**Protein content of human non-tumour liver adjacent to early-stage hepatocellular carcinoma (1 to 221 of 4862)**

Surgically resected liver tissue taken next to hepatocellular carcinomas, mostly early-stage (BCLC 0 and A) and largely hepatitis B–related, was lysed whole and profiled by label-free mass spectrometry. This non-tumour tissue served as the paired reference for the tumours in a study defining proteomic subtypes of early liver cancer.

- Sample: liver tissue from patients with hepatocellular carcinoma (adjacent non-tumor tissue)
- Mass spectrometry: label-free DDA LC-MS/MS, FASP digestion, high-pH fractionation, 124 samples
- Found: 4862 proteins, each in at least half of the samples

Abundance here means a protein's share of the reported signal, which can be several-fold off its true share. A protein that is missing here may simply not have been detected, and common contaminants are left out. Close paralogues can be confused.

| Gene name | Protein id | Description | Amount (%) | Found in |
| --- | --- | --- | --- | --- |
| CPS1 | P31327 | Carbamoyl-phosphate synthase [ammonia], mitochondrial | 5.1 | 124/124 |
| ALB | P02768 | Albumin | 2.9 | 124/124 |
| HBB | P68871 | Hemoglobin subunit beta | 2 | 124/124 |
| HBA1 | P69905 | Hemoglobin subunit alpha | 1.7 | 124/124 |
| CES1 | P23141 | Liver carboxylesterase 1 | 1.4 | 124/124 |
| ADH4 | P08319 | All-trans-retinol dehydrogenase [NAD(+)] ADH4 | 1.4 | 124/124 |
| ACTG1 | P63261 | Actin, cytoplasmic 2 | 1.3 | 124/124 |
| ADH1B | P00325 | All-trans-retinol dehydrogenase [NAD(+)] ADH1B | 1.1 | 124/124 |
| ALDH1A1 | P00352 | Aldehyde dehydrogenase 1A1 | 1.1 | 124/124 |
| ALDOB | P05062 | Fructose-bisphosphate aldolase B | 1 | 124/124 |
| GLUD1 | P00367 | Glutamate dehydrogenase 1, mitochondrial | 0.84 | 124/124 |
| ADH1C | P00326 | Alcohol dehydrogenase 1C | 0.83 | 124/124 |
| HMGCS2 | P54868 | Hydroxymethylglutaryl-CoA synthase, mitochondrial | 0.76 | 124/124 |
| ASS1 | P00966 | Argininosuccinate synthase | 0.76 | 124/124 |
| ALDH2 | P05091 | Aldehyde dehydrogenase, mitochondrial | 0.69 | 124/124 |
| EPHX1 | P07099 | Epoxide hydrolase 1 | 0.69 | 124/124 |
| P4HB | P07237 | Protein disulfide-isomerase | 0.66 | 124/124 |
| PCK2 | Q16822 | Phosphoenolpyruvate carboxykinase [GTP], mitochondrial | 0.66 | 124/124 |
| UGP2 | Q16851 | UTP--glucose-1-phosphate uridylyltransferase | 0.63 | 124/124 |
| GSTA1 | P08263 | Glutathione S-transferase A1 | 0.61 | 124/124 |
| DCXR | Q7Z4W1 | L-xylulose reductase | 0.58 | 124/124 |
| BHMT | Q93088 | Betaine--homocysteine S-methyltransferase 1 | 0.56 | 124/124 |
| CAT | P04040 | Catalase | 0.55 | 124/124 |
| FASN | P49327 | Fatty acid synthase | 0.55 | 124/124 |
| AGXT | P21549 | Alanine--glyoxylate aminotransferase | 0.55 | 124/124 |
| HSPD1 | P10809 | 60 kDa heat shock protein, mitochondrial | 0.54 | 124/124 |
| PEBP1 | P30086 | Phosphatidylethanolamine-binding protein 1 | 0.54 | 124/124 |
| ACAA2 | P42765 | 3-ketoacyl-CoA thiolase, mitochondrial | 0.54 | 124/124 |
| FABP1 | P07148 | Fatty acid-binding protein, liver | 0.51 | 124/124 |
| HSP90B1 | P14625 | Endoplasmin | 0.49 | 124/124 |
| GAPDH | P04406 | Glyceraldehyde-3-phosphate dehydrogenase | 0.48 | 124/124 |
| ALDH1L1 | O75891 | Cytosolic 10-formyltetrahydrofolate dehydrogenase | 0.47 | 124/124 |
| PRDX6 | P30041 | Peroxiredoxin-6 | 0.45 | 124/124 |
| HSPA5 | P11021 | Endoplasmic reticulum chaperone BiP | 0.44 | 124/124 |
| ATP5F1B | P06576 | ATP synthase F(1) complex subunit beta, mitochondrial | 0.44 | 124/124 |
| FBP1 | P09467 | Fructose-1,6-bisphosphatase 1 | 0.44 | 124/124 |
| FTCD | O95954 | Formimidoyltransferase-cyclodeaminase | 0.44 | 124/124 |
| ECHS1 | P30084 | Enoyl-CoA hydratase, mitochondrial | 0.43 | 124/124 |
| ABAT | P80404 | 4-aminobutyrate aminotransferase, mitochondrial | 0.43 | 124/124 |
| GATM | P50440 | Glycine amidinotransferase, mitochondrial | 0.42 | 124/124 |
| MTHFD1 | P11586 | C-1-tetrahydrofolate synthase, cytoplasmic | 0.42 | 124/124 |
| ANXA6 | P08133 | Annexin A6 | 0.41 | 124/124 |
| ADH6 | P28332 | Alcohol dehydrogenase 6 | 0.41 | 124/124 |
| TF | P02787 | Serotransferrin | 0.4 | 124/124 |
| EEF1A1/EEF1A1P5 | P68104 | Elongation factor 1-alpha 1 | 0.39 | 124/124 |
| ALDH6A1 | Q02252 | Methylmalonate-semialdehyde/malonate-semialdehyde dehydrogenase [acylating], mitochondrial | 0.39 | 124/124 |
| ARG1 | P05089 | Arginase-1 | 0.38 | 124/124 |
| CALR | P27797 | Calreticulin | 0.38 | 124/124 |
| TPI1 | P60174 | Triosephosphate isomerase | 0.38 | 124/124 |
| ACAT1 | P24752 | Acetyl-CoA acetyltransferase, mitochondrial | 0.38 | 124/124 |
| ACSL1 | P33121 | Long-chain-fatty-acid--CoA ligase 1 | 0.36 | 124/124 |
| PDIA3 | P30101 | Protein disulfide-isomerase A3 | 0.35 | 124/124 |
| PYGL | P06737 | Glycogen phosphorylase, liver form | 0.35 | 124/124 |
| PGM1 | P36871 | Phosphoglucomutase-1 | 0.34 | 124/124 |
| HADHA | P40939 | Trifunctional enzyme subunit alpha, mitochondrial | 0.34 | 124/124 |
| ATP5F1A | P25705 | ATP synthase F(1) complex subunit alpha, mitochondrial | 0.33 | 124/124 |
| IGHG1 | P01857 | Immunoglobulin heavy constant gamma 1 | 0.33 | 124/124 |
| TUBA1B | P68363 | Tubulin alpha-1B chain | 0.33 | 124/124 |
| EHHADH | Q08426 | Peroxisomal bifunctional enzyme | 0.32 | 124/124 |
| PRDX1 | Q06830 | Peroxiredoxin-1 | 0.32 | 124/124 |
| ALDH4A1 | P30038 | Delta-1-pyrroline-5-carboxylate dehydrogenase, mitochondrial | 0.32 | 124/124 |
| IDH1 | O75874 | Isocitrate dehydrogenase [NADP] cytoplasmic | 0.32 | 124/124 |
| AOX1 | Q06278 | Aldehyde oxidase | 0.32 | 124/124 |
| SORD | Q00796 | Sorbitol dehydrogenase | 0.31 | 124/124 |
| TKFC | Q3LXA3 | Triokinase/FMN cyclase | 0.31 | 124/124 |
| ACTN4 | O43707 | Alpha-actinin-4 | 0.31 | 124/124 |
| GRHPR | Q9UBQ7 | Glyoxylate reductase/hydroxypyruvate reductase | 0.31 | 124/124 |
| GOT2 | P00505 | Aspartate aminotransferase, mitochondrial | 0.3 | 124/124 |
| ENO1 | P06733 | Alpha-enolase | 0.3 | 124/124 |
| ACAA1 | P09110 | 3-ketoacyl-CoA thiolase, peroxisomal | 0.3 | 124/124 |
| SOD1 | P00441 | Superoxide dismutase [Cu-Zn] | 0.29 | 124/124 |
| KRT8 | P05787 | Keratin, type II cytoskeletal 8 | 0.29 | 124/124 |
| MYH9 | P35579 | Myosin-9 | 0.29 | 124/124 |
| TUBB4B | P68371 | Tubulin beta-4B chain | 0.29 | 124/124 |
| VIM | P08670 | Vimentin | 0.28 | 124/124 |
| SULT2A1 | Q06520 | Sulfotransferase 2A1 | 0.28 | 124/124 |
| LDHA | P00338 | L-lactate dehydrogenase A chain | 0.28 | 124/124 |
| HSP90AA1 | P07900 | Heat shock protein HSP 90-alpha | 0.28 | 124/124 |
| GOT1 | P17174 | Aspartate aminotransferase, cytoplasmic | 0.28 | 124/124 |
| AKR1C1 | Q04828 | Aldo-keto reductase family 1 member C1 | 0.27 | 124/124 |
| HPD | P32754 | 4-hydroxyphenylpyruvate dioxygenase | 0.27 | 124/124 |
| HSD17B4 | P51659 | Peroxisomal multifunctional enzyme type 2 | 0.27 | 124/124 |
| UGT2B7 | P16662 | UDP-glucuronosyltransferase 2B7 | 0.27 | 124/124 |
| DECR1 | Q16698 | 2,4-dienoyl-CoA reductase [(3E)-enoyl-CoA-producing], mitochondrial | 0.27 | 124/124 |
| PC | P11498 | Pyruvate carboxylase, mitochondrial | 0.27 | 124/124 |
| SHMT1 | P34896 | Serine hydroxymethyltransferase, cytosolic | 0.26 | 124/124 |
| PDIA4 | P13667 | Protein disulfide-isomerase A4 | 0.25 | 124/124 |
| AGL | P35573 | Glycogen debranching enzyme | 0.25 | 124/124 |
| ACSM2B | Q68CK6 | Acyl-coenzyme A synthetase ACSM2B, mitochondrial | 0.25 | 124/124 |
| HSPA8 | P11142 | Heat shock cognate 71 kDa protein | 0.24 | 124/124 |
| CBR1 | P16152 | Carbonyl reductase [NADPH] 1 | 0.24 | 124/124 |
| TST | Q16762 | Thiosulfate sulfurtransferase | 0.24 | 124/124 |
| AKR1C3 | P42330 | Aldo-keto reductase family 1 member C3 | 0.24 | 124/124 |
| PGK1 | P00558 | Phosphoglycerate kinase 1 | 0.24 | 124/124 |
| ACO1 | P21399 | Cytoplasmic aconitate hydratase | 0.24 | 124/124 |
| IDH2 | P48735 | Isocitrate dehydrogenase [NADP], mitochondrial | 0.23 | 124/124 |
| SPTAN1 | Q13813 | Spectrin alpha chain, non-erythrocytic 1 | 0.23 | 124/124 |
| SELENBP1 | Q13228 | Methanethiol oxidase | 0.23 | 124/124 |
| CTSD | P07339 | Cathepsin D | 0.23 | 124/124 |
| AKR1A1 | P14550 | Aldo-keto reductase family 1 member A1 | 0.22 | 124/124 |
| CYB5A | P00167 | Cytochrome b5 | 0.22 | 124/124 |
| MDH2 | P40926 | Malate dehydrogenase, mitochondrial | 0.22 | 124/124 |
| ACY1 | Q03154 | Aminoacylase-1 | 0.22 | 124/124 |
| RRBP1 | Q9P2E9 | Ribosome-binding protein 1 | 0.21 | 124/124 |
| SLC27A5 | Q9Y2P5 | Long-chain fatty acid transport protein 5 | 0.21 | 124/124 |
| FMO3 | P31513 | Flavin-containing monooxygenase 3 | 0.21 | 124/124 |
| KRT18 | P05783 | Keratin, type I cytoskeletal 18 | 0.2 | 124/124 |
| EEF2 | P13639 | Elongation factor 2 | 0.2 | 124/124 |
| FLNB | O75369 | Filamin-B | 0.2 | 124/124 |
| A2M | P01023 | Alpha-2-macroglobulin | 0.2 | 124/124 |
| C3 | P01024 | Complement C3 | 0.2 | 124/124 |
| HGD | Q93099 | Homogentisate 1,2-dioxygenase | 0.19 | 124/124 |
| APOA1 | P02647 | Apolipoprotein A-I | 0.19 | 124/124 |
| SPTBN1 | Q01082 | Spectrin beta chain, non-erythrocytic 1 | 0.19 | 124/124 |
| AKR1C4 | P17516 | Aldo-keto reductase family 1 member C4 | 0.19 | 124/124 |
| PRDX3 | P30048 | Thioredoxin-dependent peroxide reductase, mitochondrial | 0.18 | 124/124 |
| FH | P07954 | Fumarate hydratase, mitochondrial | 0.18 | 124/124 |
| SCP2 | P22307 | Sterol carrier protein 2 | 0.18 | 124/124 |
| ASL | P04424 | Argininosuccinate lyase | 0.18 | 124/124 |
| HP | P00738 | Haptoglobin | 0.18 | 124/124 |
| MTTP | P55157 | Microsomal triglyceride transfer protein large subunit | 0.18 | 124/124 |
| ALDH7A1 | P49419 | Alpha-aminoadipic semialdehyde dehydrogenase | 0.17 | 124/124 |
| ETFA | P13804 | Electron transfer flavoprotein subunit alpha, mitochondrial | 0.17 | 124/124 |
| OTC | P00480 | Ornithine transcarbamylase, mitochondrial | 0.17 | 124/124 |
| YWHAE | P62258 | 14-3-3 protein epsilon | 0.17 | 124/124 |
| EPHX2 | P34913 | Bifunctional epoxide hydrolase 2 | 0.17 | 124/124 |
| CNDP2 | Q96KP4 | Cytosolic non-specific dipeptidase | 0.17 | 124/124 |
| ADH1A | P07327 | Alcohol dehydrogenase 1A | 0.17 | 124/124 |
| LAP3 | P28838 | Cytosol aminopeptidase | 0.16 | 124/124 |
| ACADSB | P45954 | Short/branched chain specific acyl-CoA dehydrogenase, mitochondrial | 0.16 | 124/124 |
| CYP2C9 | P11712 | Cytochrome P450 2C9 | 0.16 | 124/124 |
| SULT1A1 | P50225 | Sulfotransferase 1A1 | 0.16 | 124/124 |
| RDH16 | O75452 | Retinol dehydrogenase 16 | 0.16 | 124/124 |
| GPI | P06744 | Glucose-6-phosphate isomerase | 0.16 | 124/124 |
| IQGAP2 | Q13576 | Ras GTPase-activating-like protein IQGAP2 | 0.16 | 124/124 |
| TLN1 | Q9Y490 | Talin-1 | 0.16 | 124/124 |
| MAT1A | Q00266 | S-adenosylmethionine synthase isoform type-1 | 0.16 | 124/124 |
| GANAB | Q14697 | Neutral alpha-glucosidase AB | 0.15 | 124/124 |
| CRYZ | Q08257 | Quinone oxidoreductase | 0.15 | 124/124 |
| MPST | P25325 | 3-mercaptopyruvate sulfurtransferase | 0.15 | 124/124 |
| PRDX2 | P32119 | Peroxiredoxin-2 | 0.15 | 124/124 |
| PTGR1 | Q14914 | Prostaglandin reductase 1 | 0.15 | 124/124 |
| CLTC | Q00610 | Clathrin heavy chain 1 | 0.15 | 124/124 |
| HAO1 | Q9UJM8 | 2-Hydroxyacid oxidase 1 | 0.15 | 124/124 |
| MDH1 | P40925 | Malate dehydrogenase, cytoplasmic | 0.15 | 124/124 |
| ACADVL | P49748 | Very long-chain specific acyl-CoA dehydrogenase, mitochondrial | 0.15 | 124/124 |
| FAH | P16930 | Fumarylacetoacetase | 0.15 | 124/124 |
| HADHB | P55084 | Trifunctional enzyme subunit beta, mitochondrial | 0.14 | 124/124 |
| GSTO1 | P78417 | Glutathione S-transferase omega-1 | 0.14 | 124/124 |
| GLYAT | Q6IB77 | Glycine N-acyltransferase | 0.14 | 124/124 |
| PPIA | P62937 | Peptidyl-prolyl cis-trans isomerase A | 0.14 | 124/124 |
| ADH5 | P11766 | Alcohol dehydrogenase class-3 | 0.14 | 124/124 |
| HSPA9 | P38646 | Stress-70 protein, mitochondrial | 0.14 | 124/124 |
| APOB | P04114 | Apolipoprotein B-100 | 0.14 | 124/124 |
| UGDH | O60701 | UDP-glucose 6-dehydrogenase | 0.13 | 124/124 |
| PGAM1 | P18669 | Phosphoglycerate mutase 1 | 0.13 | 124/124 |
| PBLD | P30039 | Phenazine biosynthesis-like domain-containing protein | 0.13 | 124/124 |
| HBD | P02042 | Hemoglobin subunit delta | 0.13 | 124/124 |
| AHNAK | Q09666 | Neuroblast differentiation-associated protein AHNAK | 0.13 | 124/124 |
| IGKC | P01834 | Immunoglobulin kappa constant | 0.13 | 124/124 |
| HSP90AB1 | P08238 | Heat shock protein HSP 90-beta | 0.13 | 124/124 |
| FLNA | P21333 | Filamin-A | 0.13 | 124/124 |
| ETFB | P38117 | Electron transfer flavoprotein subunit beta | 0.13 | 124/124 |
| PDIA6 | Q15084 | Protein disulfide-isomerase A6 | 0.13 | 124/124 |
| GPD1 | P21695 | Glycerol-3-phosphate dehydrogenase [NAD(+)], cytoplasmic | 0.13 | 124/124 |
| DPYS | Q14117 | Dihydropyrimidinase | 0.13 | 123/124 |
| ALDH9A1 | P49189 | 4-trimethylaminobutyraldehyde dehydrogenase | 0.13 | 124/124 |
| SDHA | P31040 | Succinate dehydrogenase [ubiquinone] flavoprotein subunit, mitochondrial | 0.13 | 124/124 |
| BLVRB | P30043 | Flavin reductase (NADPH) | 0.12 | 124/124 |
| AIFM1 | O95831 | Apoptosis-inducing factor 1, mitochondrial | 0.12 | 124/124 |
| PKLR | P30613 | Pyruvate kinase PKLR | 0.12 | 124/124 |
| GPT | P24298 | Alanine aminotransferase 1 | 0.12 | 124/124 |
| AKR7A3 | O95154 | Aldo-keto reductase family 7 member A3 | 0.12 | 124/124 |
| ETFDH | Q16134 | Electron transfer flavoprotein-ubiquinone oxidoreductase, mitochondrial | 0.12 | 124/124 |
| CA2 | P00918 | Carbonic anhydrase 2 | 0.12 | 124/124 |
| ACO2 | Q99798 | Aconitate hydratase, mitochondrial | 0.12 | 124/124 |
| VCP | P55072 | Transitional endoplasmic reticulum ATPase | 0.12 | 124/124 |
| GLDC | P23378 | Glycine dehydrogenase (decarboxylating), mitochondrial | 0.11 | 124/124 |
| UGT2B17 | O75795 | UDP-glucuronosyltransferase 2B17 | 0.11 | 124/124 |
| BAAT | Q14032 | Bile acid-CoA:amino acid N-acyltransferase | 0.11 | 124/124 |
| SARDH | Q9UL12 | Sarcosine dehydrogenase, mitochondrial | 0.11 | 124/124 |
| ANXA4 | P09525 | Annexin A4 | 0.11 | 124/124 |
| NNT | Q13423 | NAD(P) transhydrogenase, mitochondrial | 0.11 | 124/124 |
| TMT1A | Q9H8H3 | Thiol S-methyltransferase TMT1A | 0.11 | 124/124 |
| ANXA5 | P08758 | Annexin A5 | 0.11 | 124/124 |
| HADH | Q16836 | Hydroxyacyl-coenzyme A dehydrogenase, mitochondrial | 0.11 | 124/124 |
| COMT | P21964 | Catechol O-methyltransferase | 0.11 | 124/124 |
| CYP2E1 | P05181 | Cytochrome P450 2E1 | 0.11 | 124/124 |
| PPIB | P23284 | Peptidyl-prolyl cis-trans isomerase B | 0.11 | 124/124 |
| TKT | P29401 | Transketolase | 0.11 | 124/124 |
| PHGDH | O43175 | D-3-phosphoglycerate dehydrogenase | 0.11 | 124/124 |
| CFL1 | P23528 | Cofilin-1 | 0.11 | 124/124 |
| MAOB | P27338 | Amine oxidase [flavin-containing] B | 0.11 | 124/124 |
| HSPA1A | P08107 | Heat shock 70 kDa protein 1A | 0.11 | 124/124 |
| HSD17B10 | Q99714 | 3-hydroxyacyl-CoA dehydrogenase type-2 | 0.1 | 124/124 |
| TUFM | P49411 | Elongation factor Tu, mitochondrial | 0.1 | 124/124 |
| AHCY | P23526 | Adenosylhomocysteinase | 0.1 | 124/124 |
| CYP2C8 | P10632 | Cytochrome P450 2C8 | 0.1 | 124/124 |
| SUCLG2 | Q96I99 | Succinate--CoA ligase [GDP-forming] subunit beta, mitochondrial | 0.1 | 124/124 |
| GDI2 | P50395 | Rab GDP dissociation inhibitor beta | 0.1 | 124/124 |
| ANXA2 | P07355 | Annexin A2 | 0.1 | 124/124 |
| ACAT2 | Q9BWD1 | Acetyl-CoA acetyltransferase, cytosolic | 0.1 | 124/124 |
| ACTN1 | P12814 | Alpha-actinin-1 | 0.1 | 124/124 |
| DDT/DDTL | P30046 | D-dopachrome decarboxylase | 0.1 | 124/124 |
| CTH | P32929 | Cystathionine gamma-lyase | 0.099 | 124/124 |
| ACADS | P16219 | Short-chain specific acyl-CoA dehydrogenase, mitochondrial | 0.098 | 124/124 |
| IGHA1 | P01876 | Immunoglobulin heavy constant alpha 1 | 0.098 | 124/124 |
| ACTC1 | P68032 | Actin, alpha cardiac muscle 1 | 0.097 | 124/124 |
| PFN1 | P07737 | Profilin-1 | 0.097 | 124/124 |
| CALM1 | P62158 | Calmodulin | 0.097 | 124/124 |
| BDH1 | Q02338 | D-beta-hydroxybutyrate dehydrogenase, mitochondrial | 0.096 | 124/124 |
| AKR1D1 | P51857 | Aldo-keto reductase family 1 member D1 | 0.096 | 124/124 |
| RPN1 | P04843 | Dolichyl-diphosphooligosaccharide--protein glycosyltransferase subunit 1 | 0.095 | 124/124 |
| CES2 | O00748 | Cocaine esterase | 0.095 | 124/124 |
| C4B | P0C0L5 | Complement C4-B | 0.095 | 124/124 |
| CA1 | P00915 | Carbonic anhydrase 1 | 0.094 | 124/124 |
| NADK2 | Q4G0N4 | NAD kinase 2, mitochondrial | 0.094 | 124/124 |
| CMBL | Q96DG6 | Carboxymethylenebutenolidase homolog | 0.094 | 124/124 |
| TMPRSS6 | Q8IU80 | Transmembrane protease serine 6 | 0.094 | 100/124 |
| UBA1 | P22314 | Ubiquitin-like modifier-activating enzyme 1 | 0.094 | 124/124 |
| PAH | P00439 | Phenylalanine-4-hydroxylase | 0.092 | 124/124 |

Hepatocyte metabolism dominates the top of the list: the urea-cycle enzymes carbamoyl-phosphate synthase 1, argininosuccinate synthase and arginase, several alcohol and aldehyde dehydrogenases, aldolase B and albumin. Haemoglobin chains rank high because liver is richly perfused and blood remains in resected tissue. Adjacent liver in these patients is often chronically inflamed or fibrotic, so it may not match fully healthy liver.